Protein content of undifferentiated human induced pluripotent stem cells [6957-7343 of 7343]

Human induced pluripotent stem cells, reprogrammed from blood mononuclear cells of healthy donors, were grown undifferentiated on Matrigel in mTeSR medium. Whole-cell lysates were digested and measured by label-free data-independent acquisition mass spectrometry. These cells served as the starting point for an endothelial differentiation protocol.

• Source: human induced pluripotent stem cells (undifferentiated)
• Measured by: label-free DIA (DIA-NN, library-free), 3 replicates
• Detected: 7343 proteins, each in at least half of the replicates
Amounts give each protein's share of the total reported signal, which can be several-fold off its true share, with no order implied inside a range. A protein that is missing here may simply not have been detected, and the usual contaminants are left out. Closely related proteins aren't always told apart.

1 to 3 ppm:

| gene | description |
| --- | --- |
| ACBD7 | Acyl-CoA-binding domain-containing protein 7 |
| ADAMTS19 | A disintegrin and metalloproteinase with thrombospondin motifs 19 |
| ADCY3 | Adenylate cyclase type 3 |
| ALAS1 | 5-aminolevulinate synthase, non-specific, mitochondrial |
| ANGPTL2 | Angiopoietin-related protein 2 |
| ANKIB1 | Ankyrin repeat and IBR domain-containing protein 1 |
| AP1AR | AP-1 complex-associated regulatory protein |
| APBA3 | Amyloid-beta A4 precursor protein-binding family A member 3 |
| ARHGEF19 | Rho guanine nucleotide exchange factor 19 |
| ATOH8 | Transcription factor ATOH8 |
| ATP5PF | ATP synthase peripheral stalk subunit F6, mitochondrial |
| BAD | Bcl2-associated agonist of cell death |
| BBS9 | Protein PTHB1 |
| BCL2L11 | Bcl-2-like protein 11 |
| BFSP1 | Filensin |
| BTBD3 | BTB/POZ domain-containing protein 3 |
| BTRC | F-box/WD repeat-containing protein 1A |
| C15orf40 | UPF0235 protein C15orf40 |
| C2CD2L | Phospholipid transfer protein C2CD2L |
| C3orf33 | Protein C3orf33 |
| CA3 | Carbonic anhydrase 3 |
| CARD8 | Caspase recruitment domain-containing protein 8 |
| CCDC82 | Coiled-coil domain-containing protein 82 |
| CCDC93 | Coiled-coil domain-containing protein 93 |
| CD59 | CD59 glycoprotein |
| CDC42EP1 | Cdc42 effector protein 1 |
| CEP95 | Centrosomal protein of 95 kDa |
| CHST12 | Carbohydrate sulfotransferase 12 |
| CKS1B | Cyclin-dependent kinases regulatory subunit 1 |
| CNTNAP3 | Contactin-associated protein-like 3 |
| COL9A1 | Collagen alpha-1(IX) chain |
| COQ10B | Coenzyme Q-binding protein COQ10 homolog B, mitochondrial |
| CPE | Carboxypeptidase E |
| CPQ | Carboxypeptidase Q |
| CPTP | Ceramide-1-phosphate transfer protein |
| CTDSP1 | Carboxy-terminal domain RNA polymerase II polypeptide A small phosphatase 1 |
| DDX60 | Probable ATP-dependent RNA helicase DDX60 |
| DERPC | Decreased expression in renal and prostate cancer protein |
| DLGAP1 | Disks large-associated protein 1 |
| DNAH8 | Dynein axonemal heavy chain 8 |
| DNAJB2 | DnaJ homolog subfamily B member 2 |
| DNAJB9 | DnaJ homolog subfamily B member 9 |
| DSTYK | Dual serine/threonine and tyrosine protein kinase |
| EFEMP1 | EGF-containing fibulin-like extracellular matrix protein 1 |
| EMB | Embigin |
| EPHB1 | Ephrin type-B receptor 1 |
| ERCC1 | DNA excision repair protein ERCC-1 |
| ERICH1 | Glutamate-rich protein 1 |
| ETFRF1 | Electron transfer flavoprotein regulatory factor 1 |
| EXT1 | Exostosin-1 |
| FAM114A1 | Protein NOXP20 |
| FAM135A | Protein FAM135A |
| FBXO33 | F-box only protein 33 |
| FBXO5 | F-box only protein 5 |
| FCGRT | IgG receptor FcRn large subunit p51 |
| FILIP1 | Filamin-A-interacting protein 1 |
| FOXC2 | Forkhead box protein C2 |
| FOXJ2 | Forkhead box protein J2 |
| FRK | Tyrosine-protein kinase FRK |
| FST | Follistatin |
| FURIN | Furin |
| FUT1 | Galactoside alpha-(1,2)-fucosyltransferase 1 |
| FZD2 | Frizzled-2 |
| GALNT4 | Polypeptide N-acetylgalactosaminyltransferase 4 |
| GLUD2 | Glutamate dehydrogenase 2, mitochondrial |
| GLYATL1 | Glycine N-acyltransferase-like protein 1 |
| GMFG/GMFB | Glia maturation factor gamma |
| GPAT3/GPAT4 | Glycerol-3-phosphate acyltransferase 3 |
| GPATCH11 | G patch domain-containing protein 11 |
| GPNMB | Transmembrane glycoprotein NMB |
| GPR176 | G-protein coupled receptor 176 |
| GPR50 | Melatonin-related receptor |
| GSTT2/GSTT2B | Glutathione S-transferase theta-2 |
| GZF1 | GDNF-inducible zinc finger protein 1 |
| HACD1 | Very-long-chain (3R)-3-hydroxyacyl-CoA dehydratase 1 |
| HAPSTR1 | HUWE1-associated protein modifying stress responses 1 |
| HECA | Headcase protein homolog |
| ICOSLG | ICOS ligand |
| IFT80 | Intraflagellar transport protein 80 homolog |
| INHBE | Inhibin beta E chain |
| IQSEC2 | IQ motif and SEC7 domain-containing protein 2 |
| IRAK1 | Interleukin-1 receptor-associated kinase 1 |
| ITGA4 | Integrin alpha-4 |
| JAG2 | Protein jagged-2 |
| KCTD21 | BTB/POZ domain-containing protein KCTD21 |
| KDF1 | Keratinocyte differentiation factor 1 |
| KIAA1191 | Putative monooxygenase p33MONOX |
| KLHL13 | Kelch-like protein 13 |
| KMT5B | Histone-lysine N-methyltransferase KMT5B |
| LIN37 | Protein lin-37 homolog |
| LPIN1 | Phosphatidate phosphatase LPIN1 |
| LRP5 | Low-density lipoprotein receptor-related protein 5 |
| LSM10 | U7 snRNA-associated Sm-like protein LSm10 |
| LTBP4 | Latent-transforming growth factor beta-binding protein 4 |
| LYSMD1 | LysM and putative peptidoglycan-binding domain-containing protein 1 |
| LZIC | Protein LZIC |
| MANEA | Glycoprotein endo-alpha-1,2-mannosidase |
| MAPK13 | Mitogen-activated protein kinase 13 |
| MARVELD1 | MARVEL domain-containing protein 1 |
| MBTPS1 | Membrane-bound transcription factor site-1 protease |
| MED26 | Mediator of RNA polymerase II transcription subunit 26 |
| MID1IP1 | Mid1-interacting protein 1 |
| MIGA1 | Mitoguardin 1 |
| MRGPRF | Mas-related G-protein coupled receptor member F |
| MRTFA | Myocardin-related transcription factor A |
| MTSS2 | Protein MTSS 2 |
| MUS81 | Structure-specific endonuclease subunit MUS81 |
| N4BP3 | NEDD4-binding protein 3 |
| NAA80 | N-alpha-acetyltransferase 80 |
| NAALAD2 | N-acetylated-alpha-linked acidic dipeptidase 2 |
| NDN | Necdin |
| NEDD4 | E3 ubiquitin-protein ligase NEDD4 |
| NEMP1 | Nuclear envelope integral membrane protein 1 |
| NIPA2 | Magnesium transporter NIPA2 |
| NKIRAS2 | NF-kappa-B inhibitor-interacting Ras-like protein 2 |
| NMI | N-myc-interactor |
| NRK | Nik-related protein kinase |
| ODF2 | Outer dense fiber protein 2 |
| PABPC3 | Polyadenylate-binding protein 3 |
| PDE4DIP | Myomegalin |
| PERP | p53 apoptosis effector related to PMP-22 |
| PFKFB3 | 6-phosphofructo-2-kinase/fructose-2,6-bisphosphatase 3 |
| PFKFB4 | 6-phosphofructo-2-kinase/fructose-2,6-bisphosphatase 4 |
| PHACTR2 | Phosphatase and actin regulator 2 |
| PITPNC1 | Cytoplasmic phosphatidylinositol transfer protein 1 |
| PNPO | Pyridoxine-5'-phosphate oxidase |
| POLR3K | DNA-directed RNA polymerase III subunit RPC10 |
| PPFIBP2 | Liprin-beta-2 |
| PPP1R11 | E3 ubiquitin-protein ligase PPP1R11 |
| PPP1R37 | Protein phosphatase 1 regulatory subunit 37 |
| PRAMEF17 | PRAME family member 17 |
| PRDM15 | PR domain zinc finger protein 15 |
| PRXL2C | Peroxiredoxin-like 2C |
| PTER | N-acetyltaurine hydrolase |
| PTPRJ | Receptor-type tyrosine-protein phosphatase eta |
| PTTG1 | Securin |
| R3HCC1L | Coiled-coil domain-containing protein R3HCC1L |
| RASGRP2 | RAS guanyl-releasing protein 2 |
| REEP2 | Receptor expression-enhancing protein 2 |
| RGS19 | Regulator of G-protein signaling 19 |
| RIT1 | GTP-binding protein Rit1 |
| RND3 | Rho-related GTP-binding protein RhoE |
| RNF149 | E3 ubiquitin-protein ligase RNF149 |
| RNF166 | E3 ubiquitin-protein ligase RNF166 |
| RNF168 | E3 ubiquitin-protein ligase RNF168 |
| RPAIN | RPA-interacting protein |
| S100A14 | Protein S100-A14 |
| SEC14L2 | SEC14-like protein 2 |
| SEMA3A | Semaphorin-3A |
| SEPSECS | O-phosphoseryl-tRNA(Sec) selenium transferase |
| SERGEF | Secretion-regulating guanine nucleotide exchange factor |
| SF3B5 | Splicing factor 3B subunit 5 |
| SLC16A2 | Monocarboxylate transporter 8 |
| SLC25A33 | Solute carrier family 25 member 33 |
| SLC35F6 | Solute carrier family 35 member F6 |
| SLC43A1 | Large neutral amino acids transporter small subunit 3 |
| SLC43A2 | Large neutral amino acids transporter small subunit 4 |
| SMYD4 | Protein-lysine N-methyltransferase SMYD4 |
| SNAPC4 | snRNA-activating protein complex subunit 4 |
| SNCB | Beta-synuclein |
| SNX19 | Sorting nexin-19 |
| ST7 | Suppressor of tumorigenicity 7 protein |
| TANC1 | Protein TANC1 |
| TLE4 | Transducin-like enhancer protein 4 |
| TMEM104 | Transmembrane protein 104 |
| TMEM39B | Transmembrane protein 39B |
| TPGS1 | Tubulin polyglutamylase complex subunit 1 |
| TRAM2 | Translocating chain-associated membrane protein 2 |
| TRIB3 | Tribbles homolog 3 |
| TRMT10A | tRNA methyltransferase 10 homolog A |
| TSC22D1/TSC22D4 | TSC22 domain family protein 1 |
| TSC22D4 | TSC22 domain family protein 4 |
| TTC12 | Tetratricopeptide repeat protein 12 |
| TTC14 | Tetratricopeptide repeat protein 14 |
| TTYH1 | Protein tweety homolog 1 |
| UBE3B | Ubiquitin-protein ligase E3B |
| WDR45 | WD repeat domain phosphoinositide-interacting protein 4 |
| WDR73 | Integrator complex assembly factor WDR73 |
| WIPF3 | WAS/WASL-interacting protein family member 3 |
| ZC2HC1A | Zinc finger C2HC domain-containing protein 1A |
| ZC3H12A | Endoribonuclease ZC3H12A |
| ZC3HAV1L | Zinc finger CCCH-type antiviral protein 1-like |
| ZDHHC18 | Palmitoyltransferase ZDHHC18 |
| ZDHHC5 | Palmitoyltransferase ZDHHC5 |
| ZFP91 | E3 ubiquitin-protein ligase ZFP91 |
| ZMIZ1 | Zinc finger MIZ domain-containing protein 1 |
| ZNF202 | Zinc finger protein 202 |
| ZNF385A | Zinc finger protein 385A |
| ZNF639 | Zinc finger protein 639 |
| ZNF680 | Zinc finger protein 680 |
| ZNF746 | Zinc finger protein 746 |

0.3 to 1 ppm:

| gene | protein name |
| --- | --- |
| ABL2 | Tyrosine-protein kinase ABL2 |
| ACTN2 | Alpha-actinin-2 |
| ADCYAP1R1 | Pituitary adenylate cyclase-activating polypeptide type I receptor |
| AKAP11 | A-kinase anchor protein 11 |
| ALDH1L1 | Cytosolic 10-formyltetrahydrofolate dehydrogenase |
| ALKBH8 | tRNA (carboxymethyluridine(34)-5-O)-methyltransferase ALKBH8 |
| ALPP/ALPG | Alkaline phosphatase, placental type |
| ANO8 | Anoctamin-8 |
| APBA1/APBA2 | Amyloid-beta A4 precursor protein-binding family A member 1 |
| APH1B | Gamma-secretase subunit APH-1B |
| ARHGAP23 | Rho GTPase-activating protein 23 |
| ARHGEF3 | Rho guanine nucleotide exchange factor 3 |
| ATF6 | Cyclic AMP-dependent transcription factor ATF-6 alpha |
| ATP6V1F | V-type proton ATPase subunit F |
| ATXN3 | Ataxin-3 |
| ATXN7L3 | Ataxin-7-like protein 3 |
| AURKAIP1 | Small ribosomal subunit protein mS38 |
| BHMT | Betaine--homocysteine S-methyltransferase 1 |
| BLOC1S4 | Biogenesis of lysosome-related organelles complex 1 subunit 4 |
| BORCS5 | BLOC-1-related complex subunit 5 |
| C1QL1 | C1q-related factor |
| C6orf120 | UPF0669 protein C6orf120 |
| CAPN15 | Calpain-15 |
| CASTOR1 | Cytosolic arginine sensor for mTORC1 subunit 1 |
| CDR2 | Cerebellar degeneration-related protein 2 |
| CEP250 | Centrosome-associated protein CEP250 |
| CHST11 | Carbohydrate sulfotransferase 11 |
| CHST3 | Carbohydrate sulfotransferase 3 |
| CHSY3 | Chondroitin sulfate synthase 3 |
| CLSPN | Claspin |
| CMTR2 | Cap-specific mRNA (nucleoside-2'-O-)-methyltransferase 2 |
| CNIH1 | Protein cornichon homolog 1 |
| CNK3/IPCEF1 | CNK3/IPCEF1 fusion protein |
| CNOT6 | CCR4-NOT transcription complex subunit 6 |
| COMMD3 | COMM domain-containing protein 3 |
| CPEB4/CPEB2 | Cytoplasmic polyadenylation element-binding protein 4 |
| CPM | Carboxypeptidase M |
| CTSK | Cathepsin K |
| DCAF12L1 | DDB1- and CUL4-associated factor 12-like protein 1 |
| DCBLD1 | Discoidin, CUB and LCCL domain-containing protein 1 |
| DCLRE1A | DNA cross-link repair 1A protein |
| DENND1A | DENN domain-containing protein 1A |
| DGKH | Diacylglycerol kinase eta |
| DIRAS1 | GTP-binding protein Di-Ras1 |
| DPP8 | Dipeptidyl peptidase 8 |
| E2F3 | Transcription factor E2F3 |
| EGFL7 | Epidermal growth factor-like protein 7 |
| ELAPOR2 | Endosome/lysosome-associated apoptosis and autophagy regulator family member 2 |
| EMILIN3 | EMILIN-3 |
| EVI5 | Ecotropic viral integration site 5 protein homolog |
| FBXW2 | F-box/WD repeat-containing protein 2 |
| FCHSD2 | F-BAR and double SH3 domains protein 2 |
| FEZ1 | Fasciculation and elongation protein zeta-1 |
| FGFBP3 | Fibroblast growth factor-binding protein 3 |
| FGFR2 | Fibroblast growth factor receptor 2 |
| FGFR4 | Fibroblast growth factor receptor 4 |
| FHOD3 | FH1/FH2 domain-containing protein 3 |
| FKTN | Ribitol-5-phosphate transferase FKTN |
| FLYWCH2 | FLYWCH family member 2 |
| GFOD2 | Glucose-fructose oxidoreductase domain-containing protein 2 |
| GLB1L2 | Beta-galactosidase-1-like protein 2 |
| GRAMD4 | GRAM domain-containing protein 4 |
| GSKIP | GSK3B-interacting protein |
| HABP4 | Intracellular hyaluronan-binding protein 4 |
| HES1 | Transcription factor HES-1 |
| HLA-DRB1 | HLA class II histocompatibility antigen, DRB1 beta chain |
| HMGN2 | Non-histone chromosomal protein HMG-17 |
| IL1RAP | Interleukin-1 receptor accessory protein |
| IL37 | Interleukin-37 |
| JAK2 | Tyrosine-protein kinase JAK2 |
| JAK3 | Tyrosine-protein kinase JAK3 |
| JTB | Protein JTB |
| KCNN3 | Small conductance calcium-activated potassium channel protein 3 |
| KLF16 | Krueppel-like factor 16 |
| KLHL14 | Kelch-like protein 14 |
| LENG1 | Leukocyte receptor cluster member 1 |
| LENG9 | Leukocyte receptor cluster member 9 |
| LEPROTL1 | Leptin receptor overlapping transcript-like 1 |
| LPIN3 | Phosphatidate phosphatase LPIN3 |
| LRP10 | Low-density lipoprotein receptor-related protein 10 |
| LRP4 | Low-density lipoprotein receptor-related protein 4 |
| MAP3K20 | Mitogen-activated protein kinase kinase kinase 20 |
| MAPDA | N6-Methyl-AMP deaminase |
| MATN2 | Matrilin-2 |
| MCEE | Methylmalonyl-CoA epimerase, mitochondrial |
| MCM10 | Protein MCM10 homolog |
| MCUB | Calcium uniporter regulatory subunit MCUb, mitochondrial |
| MFSD1 | Lysosomal dipeptide transporter MFSD1 |
| MIF4GD | MIF4G domain-containing protein |
| MTRES1 | Mitochondrial transcription rescue factor 1 |
| MTRF1L | Peptide chain release factor 1-like, mitochondrial |
| NAB2 | NGFI-A-binding protein 2 |
| NAT9 | Alpha/beta-tubulin-N-acetyltransferase 9 |
| NCOA1 | Nuclear receptor coactivator 1 |
| NDE1 | Nuclear distribution protein nudE homolog 1 |
| NEK4 | Serine/threonine-protein kinase Nek4 |
| NFKBIB | NF-kappa-B inhibitor beta |
| NUCKS1 | Nuclear ubiquitous casein and cyclin-dependent kinase substrate 1 |
| OPHN1 | Oligophrenin-1 |
| PDE3A | cGMP-inhibited 3',5'-cyclic phosphodiesterase 3A |
| PGBD5 | PiggyBac transposable element-derived protein 5 |
| PHETA1 | Sesquipedalian-1 |
| PHLDA3 | Pleckstrin homology-like domain family A member 3 |
| PJA1 | E3 ubiquitin-protein ligase Praja-1 |
| PLA2G3 | Group 3 secretory phospholipase A2 |
| PLA2G7 | Platelet-activating factor acetylhydrolase |
| PLEKHA3 | Pleckstrin homology domain-containing family A member 3 |
| PLEKHG4 | Puratrophin-1 |
| PLEKHG5 | Pleckstrin homology domain-containing family G member 5 |
| POLR2D | DNA-directed RNA polymerase II subunit RPB4 |
| PORCN | Protein-serine O-palmitoleoyltransferase porcupine |
| POU3F1 | POU domain, class 3, transcription factor 1 |
| RAD51AP1 | RAD51-associated protein 1 |
| RARA | Retinoic acid receptor alpha |
| RASSF7 | Ras association domain-containing protein 7 |
| RBMS2 | RNA-binding motif, single-stranded-interacting protein 2 |
| REPIN1 | DNA-binding protein REPIN1 |
| RHOBTB3 | Rho-related BTB domain-containing protein 3 |
| RNF121 | E3 ubiquitin ligase RNF121 |
| RNF216 | E3 ubiquitin-protein ligase RNF216 |
| RNF41 | E3 ubiquitin-protein ligase NRDP1 |
| RPS6KA4 | Ribosomal protein S6 kinase alpha-4 |
| SCNN1A | Epithelial sodium channel subunit alpha |
| SEMA6B | Semaphorin-6B |
| SERPINA5 | Plasma serine protease inhibitor |
| SETD9 | SET domain-containing protein 9 |
| SETDB2 | Histone-lysine N-methyltransferase SETDB2 |
| SFXN5 | Sideroflexin-5 |
| SIAH1 | E3 ubiquitin-protein ligase SIAH1 |
| SLC25A30 | Kidney mitochondrial carrier protein 1 |
| SLC25A38 | Mitochondrial glycine transporter |
| SLC30A5 | Proton-coupled zinc antiporter SLC30A5 |
| SLC34A1 | Sodium-dependent phosphate transport protein 2A |
| SLC36A1 | Proton-coupled amino acid transporter 1 |
| SLCO4C1 | Solute carrier organic anion transporter family member 4C1 |
| SMTN | Smoothelin |
| SNX21 | Sorting nexin-21 |
| SOWAHC | Ankyrin repeat domain-containing protein SOWAHC |
| SOX11 | Transcription factor SOX-11 |
| SP4 | Transcription factor Sp4 |
| SPIRE1 | Protein spire homolog 1 |
| SREBF1 | Sterol regulatory element-binding protein 1 |
| SS18 | Protein SSXT |
| STK17B | Serine/threonine-protein kinase 17B |
| STMN3 | Stathmin-3 |
| STOML1 | Stomatin-like protein 1 |
| SULT1A2 | Sulfotransferase 1A2 |
| TAF10 | Transcription initiation factor TFIID subunit 10 |
| TBC1D25 | TBC1 domain family member 25 |
| TBC1D8B | TBC1 domain family member 8B |
| TEDC1 | Tubulin epsilon and delta complex protein 1 |
| THAP4 | Peroxynitrite isomerase THAP4 |
| THBS4 | Thrombospondin-4 |
| TIMP2 | Metalloproteinase inhibitor 2 |
| TM7SF3 | Transmembrane 7 superfamily member 3 |
| TMEM101 | Transmembrane protein 101 |
| TMEM102 | Transmembrane protein 102 |
| TMEM167B | Protein kish-B |
| TMEM87B | Transmembrane protein 87B |
| TMEM9 | Proton-transporting V-type ATPase complex assembly regulator TMEM9 |
| TMSB4X | Thymosin beta-4 |
| TNIP1 | TNFAIP3-interacting protein 1 |
| TRIM41 | E3 ubiquitin-protein ligase TRIM41 |
| TSEN2 | tRNA-splicing endonuclease subunit Sen2 |
| TTC8 | Tetratricopeptide repeat protein 8 |
| TUBE1 | Tubulin epsilon chain |
| TVP23B | Golgi apparatus membrane protein TVP23 homolog B |
| UBIAD1 | UbiA prenyltransferase domain-containing protein 1 |
| UNC5D | Netrin receptor UNC5D |
| USP27X | Ubiquitin carboxyl-terminal hydrolase 27 |
| VPS54 | Vacuolar protein sorting-associated protein 54 |
| WASF1 | Actin-binding protein WASF1 |
| WFDC2 | WAP four-disulfide core domain protein 2 |
| ZBTB11 | Zinc finger and BTB domain-containing protein 11 |
| ZFYVE19 | Abscission/NoCut checkpoint regulator |
| ZGRF1 | 5'-3' DNA helicase ZGRF1 |
| ZNF12 | Zinc finger protein 12 |
| ZNF526 | Zinc finger protein 526 |
| ZNF664 | Zinc finger protein 664 |
| ZNF691 | Zinc finger protein 691 |

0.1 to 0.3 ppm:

| gene name | protein |
| --- | --- |
| CHURC1 | Protein Churchill |
| CMTM3 | CKLF-like MARVEL transmembrane domain-containing protein 3 |
| DVL3 | Segment polarity protein dishevelled homolog DVL-3 |
| GAS2L1 | GAS2-like protein 1 |
| GID4 | Glucose-induced degradation protein 4 homolog |
| NFX1 | Transcriptional repressor NF-X1 |
| OGFOD2 | 2-oxoglutarate and iron-dependent oxygenase domain-containing protein 2 |
| PRPS1L1/PRPS1 | Ribose-phosphate pyrophosphokinase 3 |
| RNASE7 | Ribonuclease 7 |
| TCF3 | Transcription factor E2-alpha |
| TRMT13 | tRNA:m(4)X modification enzyme TRM13 homolog |
| TRPV4 | Transient receptor potential cation channel subfamily V member 4 |
| USP51 | Ubiquitin carboxyl-terminal hydrolase 51 |
| ZNF330 | Zinc finger protein 330 |

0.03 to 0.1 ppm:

| gene | name |
| --- | --- |
| MPLKIP | M-phase-specific PLK1-interacting protein |
| YIPF5 | Protein YIPF5 |